# VAMP associated protein B and C (VAPB) in Equus caballus

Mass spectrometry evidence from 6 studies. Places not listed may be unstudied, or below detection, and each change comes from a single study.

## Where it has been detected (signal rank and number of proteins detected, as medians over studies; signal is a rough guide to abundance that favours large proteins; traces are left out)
- superficial digital flexor tendon	rank 560 of 4600 (1 study)
- right ventricle	rank 590 of 4600 (1 study)
- common digital extensor tendon	rank 540 of 3800 (1 study)
- deep digital flexor tendon	rank 560 of 3900 (1 study)
- left ventricle	rank 760 of 3600 (2 studies, 490 to 1000)
- left atrium	rank 730 of 3100 (3 studies, 560 to 960)
- right atrium	rank 860 of 3900 (2 studies, 640 to 1100)
- myofibroblasts	rank 1000 of 3200 (1 study)
- articular cartilage	rank 1500 of 3000 (1 study)